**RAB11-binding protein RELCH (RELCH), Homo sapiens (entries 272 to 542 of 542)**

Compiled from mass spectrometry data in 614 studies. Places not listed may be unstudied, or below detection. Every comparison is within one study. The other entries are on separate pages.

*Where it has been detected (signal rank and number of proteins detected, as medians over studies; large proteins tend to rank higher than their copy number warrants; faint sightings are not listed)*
EGI-1 cells [no. 3200 of 5800 (1 study)]
breast [no. 3600 of 7300 (1 study)]
iPSC-derived endothelial cells [no. 3500 of 6700 (1 study)]
Huh7 cells (Homo sapiens with MERS coronavirus) [no. 3500 of 6900 (1 study)]
Huh7 cells (Homo sapiens with SARS coronavirus) [no. 3400 of 6500 (1 study)]
HAP1 cells [no. 3600 of 7100 (10 studies, middle half 3500 to 4100)]
MEG-01 cells [no. 3700 of 7300 (2 studies, 3200 to 4200)]
colon mucosa [no. 2900 of 4600 (2 studies, 2900 to 3000)]
Huh7 cells [no. 3800 of 7600 (7 studies, 2800 to 5000)]
LPS141 cells [no. 3900 of 8200 (1 study)]
colorectal cancer organoids [no. 3500 of 6400 (1 study)]
HCT116 cells [no. 3600 of 6700 (14 studies, middle half 3000 to 3800)]
HPAC cells [no. 3400 of 6100 (1 study)]
granulosa cells [no. 3100 of 5200 (2 studies, 2800 to 3500)]
keratinocytes [no. 2900 of 4600 (2 studies, 2800 to 3000)]
iPSC-derived astrocytes [no. 3600 of 6900 (3 studies, 3400 to 4700)]
jejunal enteroids [no. 3600 of 6700 (1 study)]
stem cell-derived cerebral organoids [no. 3300 of 5600 (1 study)]
DKFZ-BT66 cells [no. 3300 of 5700 (1 study)]
nasal epithelium ALI culture [no. 2900 of 4300 (1 study)]
MCF-7 cells [no. 3800 of 7400 (13 studies, middle half 3100 to 4700)]
RPTEC/TERT1 cells [no. 2800 of 4000 (1 study)]
AsPC-1 cells [no. 3600 of 6700 (1 study)]
N/TERT keratinocytes [no. 3000 of 4700 (1 study)]
SW1463 cells [no. 4100 of 8600 (1 study)]
H1299 cells [no. 3800 of 7500 (2 studies, 3200 to 4500)]
fibroblasts [no. 3800 of 7300 (3 studies, 2200 to 4500)]
iPSC-derived cardiac cells [no. 3700 of 6800 (1 study)]
jejunal mucosa [no. 3600 of 6400 (1 study)]
naive pluripotent stem cells [no. 2900 of 4300 (1 study)]
KM12 cells [no. 3700 of 6700 (1 study)]
nasal epithelium ALI culture (Homo sapiens with Severe acute respiratory syndrome coronavirus 2) [no. 2900 of 4300 (1 study)]
adrenal gland [no. 3700 of 6900 (2 studies, 3500 to 4000)]
BT-549 cells [no. 3800 of 7000 (3 studies, 1300 to 4100)]
Flp-In T-REx 293 cells [no. 4100 of 8300 (1 study)]
PNT1A cells [no. 3300 of 5300 (1 study)]
lung tumor [no. 3400 of 5800 (2 studies, 2900 to 4000)]
Calu-3 cells [no. 3900 of 7400 (2 studies, 3200 to 4600)]
AC16 cells [no. 3600 of 6500 (2 studies, 3600 to 3700)]
liver metastasis [no. 3800 of 7000 (1 study)]
DKFZ-BT40 cells [no. 3400 of 5600 (1 study)]
gingival fibroblasts (Homo sapiens with Human alphaherpesvirus 1) [no. 3300 of 5200 (1 study)]
NB1 cells [no. 4200 of 8300 (2 studies, 3200 to 5200)]
BT-20 cells [no. 4100 of 8100 (1 study)]
HFFF-TERT fibroblasts (Homo sapiens with Human betaherpesvirus 5) [no. 3800 of 7000 (2 studies, 3500 to 4200)]
HFFF-TERT fibroblasts (Homo sapiens with human cytomegalovirus) [no. 3500 of 5800 (1 study)]
blood neutrophils [no. 3300 of 5000 (1 study)]
trophectoderm-like cells [no. 4300 of 8600 (1 study)]
colorectal adenoma [no. 3700 of 6300 (2 studies, 3300 to 4000)]
Caco-2 cells (Homo sapiens with Severe acute respiratory syndrome coronavirus 2) [no. 3700 of 6300 (2 studies, 3100 to 4300)]
pancreatic tumor [no. 4200 of 8200 (2 studies, 3800 to 4600)]
A549-ACE2 cells (Homo sapiens with Severe acute respiratory syndrome coronavirus 2) [no. 3500 of 5700 (2 studies, 3500 to 3600)]
NCI-H2030 cells [no. 3700 of 6200 (1 study)]
A549-ACE2 cells [no. 3500 of 5700 (2 studies, 3400 to 3700)]
jejunal enterocytes [no. 3700 of 6200 (1 study)]
HEK293 Flp-In cells [no. 4300 of 8400 (1 study)]
low-grade serous ovarian carcinoma cell lines [no. 3500 of 5500 (1 study)]
SK-MEL-147 cells [no. 4200 of 8000 (1 study)]
SH-SY5Y cells [no. 4200 of 8000 (10 studies, middle half 3300 to 4700)]
liver endothelial cells [no. 4400 of 8400 (1 study)]
MEL202 R625G-DEG cells [no. 4200 of 7900 (1 study)]
Ramos cells [no. 3900 of 6700 (2 studies, 3500 to 4400)]
Flp-In 293 cells [no. 4200 of 7700 (1 study)]
craniopharyngioma [no. 3500 of 5300 (1 study)]
EA.hy926 cells [no. 4300 of 7900 (2 studies, 4200 to 4300)]
hepatocytes [no. 3500 of 5200 (1 study)]
Jurkat cells [no. 4200 of 7500 (5 studies, 3400 to 5300)]
retinal pigment epithelium [no. 4100 of 7100 (1 study)]
neurons [no. 3700 of 5800 (1 study)]
astrocytes (Homo sapiens with Severe acute respiratory syndrome coronavirus 2) [no. 3600 of 5600 (1 study)]
cardiac endothelial cells [no. 4400 of 8400 (1 study)]
breast tumor [no. 3400 of 4900 (3 studies, 2700 to 4200)]
NT2-D1 cells [no. 3400 of 4800 (1 study)]
U2OS cells [no. 4200 of 7500 (8 studies, middle half 3600 to 4600)]
thoracic aorta [no. 4000 of 6800 (1 study)]
kidney endothelial cells [no. 4500 of 8500 (1 study)]
myocardium [no. 3700 of 6000 (1 study)]
blood outgrowth endothelial cells [no. 4400 of 8300 (1 study)]
astrocytes [no. 3600 of 5600 (1 study)]
SW480 cells [no. 4400 of 8200 (4 studies, 4200 to 5300)]
right atrium [no. 3500 of 5200 (1 study)]
UM-UC-3 cells [no. 3500 of 5200 (1 study)]
left ventricle [no. 4000 of 6700 (2 studies, 3900 to 4200)]
HUVEC [no. 4300 of 7500 (4 studies, 2500 to 5300)]
MCF10A cells [no. 4200 of 7200 (5 studies, 2400 to 5200)]
umbilical vein endothelial cells [no. 4000 of 6500 (1 study)]
lung endothelial cells [no. 4600 of 8500 (1 study)]
astrocytes (Homo sapiens with Human immunodeficiency virus 1 with Severe acute respiratory syndrome coronavirus 2) [no. 3700 of 5600 (1 study)]
LNCaP AI cells [no. 4100 of 6700 (1 study)]
neural stem cells [no. 4600 of 8400 (2 studies, 4200 to 5100)]
iPSC-derived microglia [no. 4000 of 6500 (1 study)]
double-positive cells [no. 3800 of 5800 (1 study)]
iPSC-derived cardiomyocytes [no. 4100 of 6500 (3 studies, 3200 to 4900)]
THP-1 cells [no. 3900 of 6000 (5 studies, 2300 to 4600)]
A549 cells (Homo sapiens with Human adenovirus C serotype 5) [no. 3900 of 5600 (1 study)]
gastric cancer cell lines [no. 4500 of 7500 (1 study)]
T-ALL cells [no. 4500 of 7500 (1 study)]
SW620 cells [no. 4400 of 7300 (2 studies, 4100 to 4700)]
IMR-90 cells [no. 4500 of 7500 (1 study)]
MM.1S cells [no. 4800 of 8300 (1 study)]
endothelial colony forming cells [no. 4800 of 8300 (1 study)]
MCF7 and T47D cells [no. 4500 of 7400 (1 study)]
MM6 cells [no. 4100 of 5900 (1 study)]
metastatic pancreatic ductal adenocarcinoma tumor [no. 4400 of 7000 (1 study)]
aortic endothelial cells [no. 4900 of 8600 (1 study)]
brain endothelial cells [no. 4900 of 8500 (1 study)]
A549 cells (Homo sapiens with Influenza A virus) [no. 4900 of 8600 (3 studies, 2700 to 5600)]
SNU-423 cells [no. 4300 of 6600 (1 study)]
T-REx-293 cells [no. 4500 of 7100 (2 studies, 3100 to 5900)]
SK-MEL-2 cells [no. 4400 of 6600 (1 study)]
CD34+ hematopoietic stem/progenitor cells [no. 4500 of 7000 (1 study)]
lymphoma cell lines [no. 5200 of 9100 (1 study)]
SW1990 cells [no. 4600 of 7000 (1 study)]
LP-1 cells [no. 4900 of 8100 (1 study)]
KYSE-270 cells [no. 5000 of 8300 (1 study)]
MD55A3 cells [no. 4800 of 7700 (1 study)]
TEX cells [no. 4500 of 6800 (1 study)]
microglia [no. 4700 of 7200 (1 study)]
293T cells [no. 4800 of 7600 (1 study)]
neural progenitor cells [no. 4800 of 7300 (3 studies, 1500 to 5000)]
Hep3B2.1-7 cells [no. 4500 of 6600 (1 study)]
HMy2.C1R cells [no. 4900 of 7700 (1 study)]
MAST109 cells [no. 5300 of 8700 (1 study)]
293T cells (Homo sapiens with Severe acute respiratory syndrome coronavirus 2) [no. 4900 of 7600 (1 study)]
OV81.2 cells [no. 4800 of 7200 (1 study)]
KCNR cells [no. 5400 of 8700 (1 study)]
QBI-293 cells [no. 4900 of 7000 (1 study)]
Huh7 cells (Homo sapiens with Severe acute respiratory syndrome coronavirus 2) [no. 5100 of 7600 (1 study)]
articular chondrocytes [no. 5000 of 7200 (1 study)]
SEM cells [no. 5300 of 8100 (1 study)]
Mast97 cells [no. 5600 of 8700 (1 study)]
OPM-2 cells [no. 5500 of 8100 (1 study)]
PSN1 cells [no. 5800 of 8900 (1 study)]

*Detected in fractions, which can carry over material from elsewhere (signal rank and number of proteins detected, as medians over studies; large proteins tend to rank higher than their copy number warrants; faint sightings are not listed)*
fibroblasts, cytosol (Homo sapiens with Murine respirovirus) [no. 910 of 5900 (1 study)]
fibroblasts, cytosol [no. 940 of 6100 (1 study)]
angular gyrus, Sarkosyl-soluble fraction [no. 900 of 4000 (1 study)]
HEK293F cells, cytoplasm [no. 1100 of 5700 (1 study)]
angular gyrus, sarkosyl-insoluble fraction [no. 1500 of 7500 (1 study)]
cerebral cortex, synaptoneurosomes [no. 1300 of 5400 (1 study)]
Huh7 cells, cytoplasm [no. 1600 of 5700 (1 study)]
cerebral cortex, microvessels [no. 1700 of 6100 (1 study)]
engineered vascular tissue, soluble extract [no. 2400 of 8100 (1 study)]

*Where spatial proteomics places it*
cytosol (UniProt gives recycling endosome and Golgi) [U2OS cells, Flp-In 293 cells, A549 cells]
cytosol [HEK293 cells, SGBS adipocytes, SGBS preadipocytes, iNeurons]

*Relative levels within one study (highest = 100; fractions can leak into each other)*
HCC70 cells 100, SK-BR-3 cells 80, HCC1187 cells 73, HCC1954 cells 58, down to HCC1937 cells 42
cortical neurons 100, induced pluripotent stem cells 28, neural progenitor cells 26
hepatic stellate cells 100, liver sinusoidal endothelial cells 80, hepatocytes 20, Kupffer cells 8
foreskin fibroblasts 100, induced pluripotent stem cells 63, embryoid bodies 50
G-361 cells 100, SK-MEL-3 cells 77, RPMI-7951 cells 61, SK-MEL-1 cells 60, down to SH-4 cells 46
COR-L24 cells 100, TT cells 57, KYSE-270 cells 12, SU.86.86 cells 3
SK-N-AS cells 100, HEK293T cells 90, CAL-33 cells 67, Jurkat cells 44
RPE1 cells 100, HEK293T cells 75, U2OS cells 61, HCT116 cells 48
A431 cells 100, NCI-H2030 cells 87, NCI-H1975 cells 76, SK-MEL-2 cells 66, down to K562 cells 23
MIA PaCa-2 cells 100, HPAC cells 63, AsPC-1 cells 62, Panc 10.05 cells 39, down to SW1990 cells 30
PH5CM-LTb1 cells 100, PH5CH-LTm cells 100, HLE cells 82, SNU-387 cells 81, down to HuH-1 cells 34
fractions of neural stem cells: cytosol 100, whole 86, nucleus 31

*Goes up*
human 22Rv1 prostate cancer cells vs human RWPE-1 benign prostate epithelial cells | 22Rv1 prostate cancer cells vs benign RWPE-1 cells, both in MEM | 3.4x (n=3)
human A1847 ovarian cancer cells | dBET6-resistant vs parental | 1.7x (n=4)
human Calu-3 cells | SARS-CoV-2 infection (24 h) vs mock | 1.6x (n=3)
human cerebral organoids derived from stem cells | day 70 vs day 0 of differentiation | 1.6x (n=4)
human cerebral organoids derived from stem cells | day 120 vs day 0 of differentiation | 1.6x (n=4)
cortical neurons differentiated from human induced pluripotent stem cells vs neural progenitor cells differentiated from human induced pluripotent stem cells | neurons vs neural progenitor cells | 3x (n=6)
10-week cortical organoids differentiated from human induced pluripotent stem cells vs human induced pluripotent stem cells (UCLiOO017-A-1 line) | cortical organoids (IDMA medium) vs undifferentiated iPSCs | 2.1x (n=3)
10-week cortical organoids differentiated from human induced pluripotent stem cells vs human induced pluripotent stem cells (UCLiOO017-A-1 line) | cortical organoids (BrainPhys medium) vs undifferentiated iPSCs | 2.1x (n=3)
normal human dermal fibroblasts cultured in vitro | conversion into adipocyte-like cells vs non-converted fibroblasts | 2.3x (n=6)
FACS-sorted erythroid cells from in vitro differentiation of human CD34+ hematopoietic stem and progenitor cells | orthochromatic stage vs polychromatophilic stage | 1.9x (n=4)
microdissected parenchymal regions of pancreas from pancreatic ductal adenocarcinoma patients | neoplastic parenchyma vs histologically healthy acinar parenchyma | 1.9x (n=9)
human HCT116 colorectal cancer cells | BRG1 knockout after 8 months vs early time point | 1.5x (n=2)
human HEK293 cells | MRPS27 knockout vs wild type | 1.7x (n=4)
human HEK293 cells | MRPS31 knockout vs wild type | 2.1x (n=4)
hepatic progenitor cells (day 9 of differentiation) derived from human embryonic stem cells | HNF4A DNA-binding domain deletion vs wild type, at day 9 | 1.7x (n=4)
human HT-1080 cells | PSTK knockout vs wild type | 3.4x (n=5)
human HT-1080 cells | PSTK knockout vs wild type, both treated with BSO | 3.1x (n=5)
human hTERT RPE-1 retinal pigment epithelial cells | ionizing radiation-induced senescence vs proliferating cells | 1.6x (n=4)
proliferative early-passage human IMR90 lung fibroblasts | Inflachromene (5 days) vs untreated | 1.6x (n=3)
H9 human embryonic stem cells differentiating into induced neurons by NGN2 induction | day 12 vs day 0 of neuronal differentiation | 1.4x (n=2)
human iPSC-derived NGN2-induced glial-free excitatory neurons (igNeurons) differentiated from iPSCs | 9 days of differentiation vs undifferentiated iPSCs | 2.2x (n=3)
human iPSC-derived NGN2-induced glial-free excitatory neurons (igNeurons) differentiated from iPSCs | day 40 neurons vs undifferentiated iPSCs | 2.8x (n=3)
human iPSC-derived cells carrying doxycycline-inducible NGN2, cultured feeder-free | day 7 of neuronal induction vs undifferentiated iPSCs | 2.4x (n=3)
human iPSC-derived cells carrying doxycycline-inducible NGN2, cultured feeder-free | day 14 of neuronal induction vs undifferentiated iPSCs | 2.2x (n=3)
human JMSU1 bladder cancer cells | erdafitinib-resistant vs parental | 2.1x (n=3)
immortalized human KM155C25 skeletal muscle satellite cells | differentiation day 3 (72 h) vs proliferating myoblasts (day -1) | 1.3x (n=3)
immortalized human KM155C25 skeletal muscle satellite cells | differentiation day 4 (96 h) vs proliferating myoblasts (day -1) | 1.4x (n=3)
liver tissue from patients with hepatocellular carcinoma | hepatocellular carcinoma tumor vs adjacent non-tumor tissue | 1.8x (n=124)
human LNCaP prostate cancer cells vs human RWPE-1 benign prostate epithelial cells | LNCaP prostate cancer cells vs benign RWPE-1 cells, both in MEM | 1.7x (n=3)
human LUHMES cells differentiated towards neurons in culture | day 15 of differentiation vs day 0, wild type | 4.4x (n=3)
primary non-small cell lung tumours from patients | squamous cell carcinoma vs adenocarcinoma | 2.1x (n=24)
human MDA-MB-231 triple-negative breast cancer cells | radioresistant vs parental (radiosensitive) | 1.5x (n=3)
primary human myotubes differentiated in culture from skeletal muscle myoblasts in serum-free medium | IGF1 supplementation vs none, day 10 of differentiation | 2.2x (n=4)
primary human myotubes differentiated in culture from skeletal muscle myoblasts in serum-free medium | day 10 vs day 1 of differentiation, with IGF1 | 1.6x (n=4)
human NCI-H510 small cell lung cancer cells with doxycycline-inducible ONECUT2 | ONECUT2 induction with doxycycline vs uninduced | 1.7x (n=4)
human PC3 prostate cancer cells vs human RWPE-1 benign prostate epithelial cells | PC3 prostate cancer cells vs benign RWPE-1 cells, both in MEM | 2.9x (n=3)
human ReNcell neural stem cells differentiated into neurons | day 8 vs day 0 of neuronal induction, 2D culture | 1.5x (n=2)
human ReNcell neural stem cells differentiated into neurons | day 18 vs day 0 of neuronal induction, 2D culture | 1.3x (n=2)
human SH-SY5Y neuroblastoma cells | differentiated vs undifferentiated, wild type | 1.8x (n=3)
human SUM159 breast cancer cells | MZ1-resistant vs parental | 1.9x (n=4)
intact dorsal forebrain-enriched telencephalic organoids grown from human H9 embryonic stem cells | day 90 vs day 60 | 1.4x (n=3)

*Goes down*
human bone marrow-derived mesenchymal stromal cells expanded in culture | adipogenic differentiation (14 days) vs undifferentiated | quantified only in MSC (n=5)
brain tissue from human donors | c9+FTLD-TDP vs healthy control | 1.9x (n=10)
esophageal biopsies from people | active eosinophilic esophagitis vs controls without active disease | 1.9x (n=15)
esophageal biopsies from humans | Barrett's esophagus vs normal esophagus | 1.9x (n=5)
laser-microdissected epithelial cells from human fallopian tube lesions and high-grade serous carcinoma | invasive carcinoma vs FOXJ1-negative epithelium | 1.6x (n=6)
human HCC827 lung adenocarcinoma cells | gefitinib-resistant HCC827/GR vs parental HCC827 | 1.6x (n=3)
human HEK293T cells | cysteine-free medium vs complete medium (24 h) | 1.7x (n=4)
human HEK293T cells | MG132 vs DMSO in cysteine-free medium | 1.5x (n=4)
human HEK293T cells | MLN4924 vs DMSO in cysteine-free medium | 1.7x (n=4)
3D spheroids of primary human hepatocytes | serum-free substitute vs fetal bovine serum at seeding, 3 weeks culture | 2x (n=4)
human induced pluripotent stem cells 201B7 vs human dermal fibroblasts HDF1388 in culture | iPSC 201B7 vs parental dermal fibroblasts | 1.6x (n=3)
human iPSC-derived cardiomyocytes | day 60 vs day 5 of maturation, wild type | 2.4x (n=3)
human Ff-I01 iPSCs differentiated into hepatocyte-like cells in 2D culture | day 7 of differentiation vs day 0 iPSCs | 1.6x (n=3)
human Ff-I01 iPSCs differentiated into hepatocyte-like cells in 2D culture | day 11 of differentiation vs day 0 iPSCs | 1.5x (n=3)
human K562 chronic myeloid leukemia cells and their imatinib-resistant derivative ImR | imatinib-resistant ImR vs parental K562, both drug-free | 1.5x (n=4)
laser-microdissected cells from formalin-fixed prostate tissue of a patient with signet ring cell carcinoma | signet ring carcinoma cells vs non-cancerous epithelial cells | 1.6x (n=3)
human SH-SY5Y neuroblastoma cells | retinoic acid (7 days) vs vehicle | 1.6x (n=3)
human U-2 OS osteosarcoma cells | 32 °C vs 37 °C in non-silencing control cells | quantified only in control 37 °C (n=4)
human U-2 OS osteosarcoma cells | 39 °C vs 37 °C in non-silencing control cells | quantified only in control 37 °C (n=4)

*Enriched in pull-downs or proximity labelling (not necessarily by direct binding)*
streptavidin pull-downs from human A2780 ovarian cancer cells expressing mycBirA* | mycBirA*-Rab11a vs mycBirA* alone | quantified only in Rab11a (n=4)
streptavidin pull-downs from human A2780 ovarian cancer cells expressing mycBirA* | mycBirA*-Rab25 vs mycBirA* alone | quantified only in Rab25 (n=4)
anti-FLAG pull-downs from human HaCaT keratinocytes expressing FLAG-tagged dengue virus envelope protein | E273T envelope pull-down vs control pull-down | quantified only in HaCaT E273T (n=3)
APEX2 proximity-labelling streptavidin pull-downs from human HEK293 Flp-In T-REx cells | APEX2-ULK1 vs APEX2 alone, both with non-targeting siRNA | 3.9x (n=3)
streptavidin pull-downs from human HEK293T cells | miniTurbo-CSNK1G1 (30 min biotin) vs miniTurbo-V5 alone (60 min biotin) | quantified only in CK1γ1 bait (n=3)
streptavidin pull-downs of biotinylated proteins from human MRC-5/hTERT lung fibroblasts expressing TurboID fusions | IFNAR1-TurboID vs Lyn11-GFP-TurboID, no IFN-α2 | quantified only in IFNAR1 0 min (n=2)
streptavidin pull-downs of biotinylated proteins from human MRC-5/hTERT lung fibroblasts expressing TurboID fusions | IFNAR1-TurboID vs Lyn11-GFP-TurboID, both with IFN-α2 for 60 min | 9.9x (n=3)
streptavidin pull-downs of biotinylated proteins from human MRC-5/hTERT lung fibroblasts expressing TurboID fusions | IFNAR2-TurboID vs Lyn11-GFP-TurboID, both with IFN-α2 for 60 min | 4.5x (n=3)
anti-MFN2 immunoprecipitations from human MShef11 embryonic stem cells vs anti-IgG control immunoprecipitations from human MShef11 embryonic stem cells | MFN2 pull-down vs IgG control pull-down, in wild-type cells | quantified only in WT MFN2 IP (n=3)
APEX2 proximity-labelling streptavidin pull-downs from human U2OS Flp-In T-REx cells expressing mitochondria-anchored FRB-FIS1 | APEX2-ULK1 wild type vs APEX2 alone, both tethered to mitochondria | 6x (n=3)

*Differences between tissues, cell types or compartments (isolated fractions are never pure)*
extracellular vesicles isolated by density gradient from postmortem brain tissue of individuals with Alzheimer's disease | density fraction 4 (endo-lysosomal-enriched EVs) vs fraction 1 (plasma membrane-enriched EVs) | 3.7x higher (n=8)
extracellular vesicles isolated by density gradient from postmortem brain tissue of individuals with Alzheimer's disease | density fraction 7 (mitochondria-enriched EVs) vs fraction 4 (endo-lysosomal-enriched EVs) | 1.9x lower (n=8)
Homo sapiens CD4+ T cells | nucleus vs cytosol, resting cells | 2.1x lower (n=3)
Homo sapiens CD4+ T cells | membrane/organelle fraction vs cytosol, resting cells | 1.5x lower (n=3)
cortical brain tissue of healthy adult humans | isolated cerebral vessels vs bulk cortical tissue | 2.2x lower (n=4)
Homo sapiens | fibroblasts vs iPSCs | 1.4x higher (n=3)
Homo sapiens foreskin fibroblasts | nuclear vs cytoplasmic fraction, mock-infected | 4.7x lower (n=3)
Homo sapiens HEK293F cells | nuclear fraction vs cytoplasmic fraction | 6.5x lower (n=4)
human HEK293T cells expressing cleavable epitope-tagged SEC61b | microsomes vs cell lysate | 1.6x lower (n=3)
Homo sapiens | hepatic stellate cells vs hepatocytes | 5.4x higher (n=3)
Homo sapiens iPSC-derived cortical neurons | neurites vs somata, wild-type ZNF804A | 2.4x higher (n=5)
Homo sapiens | liver sinusoidal endothelial cells vs hepatocytes | 3.7x higher (n=3)
human neural stem cells | nucleus vs whole cell input | 2.5x lower (n=4)
human neural stem cells | nucleus vs cytosol | 3.2x lower (n=4)
laser-microdissected formalin-fixed post-mortem human brain tissue | white matter vs cortex in control brain | 4.2x lower (n=3)

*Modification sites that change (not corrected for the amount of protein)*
S167 phosphorylation (Q9P260): washed blood platelets from healthy adult volunteers | CRP-XL (10 µg/ml, 5 min) vs resting | 1.4x lower (n=5)
S170 phosphorylation (Q9P260): human cardiac myocytes (HCM) in culture | 10% serum (10 min) vs untreated | 2.3x lower (n=4)
S170 phosphorylation (Q9P260): human RPE1 epithelial cells | DYRK1B-SFB overexpression (doxycycline, 36 h) vs DYRK1B control line | 1.3x higher (n=2)
S180 phosphorylation (Q9P260): washed blood platelets from healthy adult volunteers | CRP-XL (10 µg/ml, 5 min) vs resting | 1.3x higher (n=5)
S180 phosphorylation (Q9P260): human retinal pigment epithelial cells | USP7 inhibitor (4 h) vs untreated | 1.4x higher (n=2)
S180 phosphorylation (Q9P260): human retinal pigment epithelial cells | okadaic acid vs untreated | 3.3x lower (n=3)
S180 phosphorylation (Q9P260): differentiated human SGBS adipocytes at day 12 vs human SGBS preadipocytes | differentiated adipocytes (solvent) vs preadipocytes | 4.6x lower (n=4)
S180 and/or T183 and/or S186 phosphorylation (Q9P260): human OVCAR5 ovarian cancer cells | cisplatin for 24 h vs untreated, V5 control cells | 2.2x higher (n=4)
S182 phosphorylation (Q9P260): human retinal pigment epithelial cells | USP7 inhibitor (4 h) vs untreated | 1.3x higher (n=2)
S182 phosphorylation (Q9P260): human retinal pigment epithelial cells | okadaic acid vs untreated | 5.8x lower (n=3)
S186 phosphorylation (Q9P260): human retinal pigment epithelial cells | USP7 inhibitor (2 h) vs untreated | 1.6x higher (n=3)
S186 phosphorylation (Q9P260): human retinal pigment epithelial cells | USP7 inhibitor (4 h) vs untreated | 1.6x higher (n=2)
S186 phosphorylation (Q9P260): human retinal pigment epithelial cells | okadaic acid vs untreated | 1.4x higher (n=3)
S193 phosphorylation (Q9P260): human A549 cells | HBSS starvation (1 h) vs fed DMEM | 2x higher (n=6)
S243 phosphorylation (Q9P260): human ML-1 cells | 10% serum (10 min) vs untreated | 9.3x lower (n=4)
S439 phosphorylation (Q9P260): human DLD-1 cells | 10% serum (10 min) vs untreated | 5.4x higher (n=4)
S439 phosphorylation (Q9P260): human HaCaT cells | 10% serum (10 min) vs untreated | 14x higher (n=4)
S439 phosphorylation (Q9P260): human ML-1 cells | 10% serum (10 min) vs untreated | 5.8x higher (n=4)
S453 phosphorylation (Q9P260): human 59M ovarian cancer cells | CT45 siRNA vs control siRNA, untreated | 1.9x lower (n=4)
S51 phosphorylation (Q9P260): human cardiac myocytes (HCM) in culture | 10% serum (10 min) vs untreated | 13x lower (n=4)
S54 phosphorylation (Q9P260): human SH-SY5Y neuroblastoma cells, serum-starved for 4 h | insulin (10 nM, 15 min) vs unstimulated | 2.1x lower (n=5)
S54 and/or S56 phosphorylation (Q9P260): orthotopic xenograft tumours of human HPAF-II pancreatic cancer cells in NSG mice | ETC-159 (56 h) vs vehicle | 4.3x higher (n=5)
S56 phosphorylation (Q9P260): human BT-474 cells | 10% serum (10 min) vs untreated | 14x higher (n=4)
S56 phosphorylation (Q9P260): human cardiac myocytes (HCM) in culture | 10% serum (10 min) vs untreated | 1.8x higher (n=4)
S56 phosphorylation (Q9P260): human DLD-1 cells | 10% serum (10 min) vs untreated | 1.6x higher (n=4)
S56 phosphorylation (Q9P260): human ML-1 cells | 10% serum (10 min) vs untreated | 1.6x higher (n=4)
S56 phosphorylation (Q9P260): human RPE1 epithelial cells | DYRK1B-SFB overexpression (doxycycline, 36 h) vs DYRK1B control line | 1.4x higher (n=2)
T143 phosphorylation (Q9P260): human ML-1 cells | 10% serum (10 min) vs untreated | 1.8x lower (n=4)
T168 phosphorylation (Q9P260): human cardiac myocytes (HCM) in culture | 10% serum (10 min) vs untreated | 2.6x lower (n=4)
T183 phosphorylation (Q9P260): human SW837 colorectal cancer cells | MRTX1257 (72 h) vs DMSO | 2.4x higher (n=4)